Akkermansia muciniphila Amuc_0394, Prepilin-type N-terminal cleavage/methylation domain-containing protein [B2UNC1]

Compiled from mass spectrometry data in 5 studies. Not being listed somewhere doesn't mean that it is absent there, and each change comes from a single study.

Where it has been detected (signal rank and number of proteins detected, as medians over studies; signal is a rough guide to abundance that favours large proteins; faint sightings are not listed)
cultured cells  rank 63 of 710 (3 studies, 25 to 230)
feces (Mus musculus with Bacteroides caecimuris with Akkermansia muciniphila)  rank 960 of 3900 (1 study)

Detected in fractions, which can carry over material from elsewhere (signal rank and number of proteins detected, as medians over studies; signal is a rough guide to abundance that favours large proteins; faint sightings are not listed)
cultured cells, extracellular vesicles  rank 210 of 1200 (1 study)

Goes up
added Akkermansia muciniphila vs Bacteroides caecimuris alone, in control mice — feces of gnotobiotic mice colonized with Bacteroides caecimuris — quantified only in wild type, +Akkermansia (n=6)
added Akkermansia muciniphila vs Bacteroides caecimuris alone, in Hsp60-deleted mice — feces of gnotobiotic mice colonized with Bacteroides caecimuris — quantified only in Hsp60 deletion, +Akkermansia (n=6)

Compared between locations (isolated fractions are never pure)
extracellular vesicles vs EV-free supernatant — secreted fractions of Akkermansia muciniphila culture medium — 18-fold higher (n=3)